CPT1B Carnitine O-palmitoyltransferase 1, muscle isoform in Bos taurus

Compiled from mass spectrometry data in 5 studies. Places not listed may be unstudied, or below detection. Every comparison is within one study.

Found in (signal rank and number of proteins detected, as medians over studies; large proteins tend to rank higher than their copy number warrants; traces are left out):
- sperm [no. 420 of 1700 (3 studies, 260 to 480)]
- kidney [no. 2000 of 5200 (1 study)]

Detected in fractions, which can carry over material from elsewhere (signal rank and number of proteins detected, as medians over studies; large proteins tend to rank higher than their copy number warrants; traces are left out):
- heart, mitochondria [no. 170 of 3500 (1 study)]